Title: Oryza sativa Os03g0112101 – Os03g0112101 protein

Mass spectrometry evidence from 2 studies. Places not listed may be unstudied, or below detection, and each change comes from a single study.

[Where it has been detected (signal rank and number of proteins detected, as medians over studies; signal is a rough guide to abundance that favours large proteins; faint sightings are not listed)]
- shoot (Oryza sativa with Rhizoctonia solani)	#1100 of 4300 (1 study)
- shoot	#1100 of 4300 (1 study)
- seedling	#2300 of 4200 (1 study)

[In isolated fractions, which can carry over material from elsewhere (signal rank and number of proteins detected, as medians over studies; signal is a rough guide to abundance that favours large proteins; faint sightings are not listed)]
- shoot, extracellular vesicles (Oryza sativa with Rhizoctonia solani)	#470 of 3300 (1 study)
- shoot, extracellular vesicles	#590 of 3900 (1 study)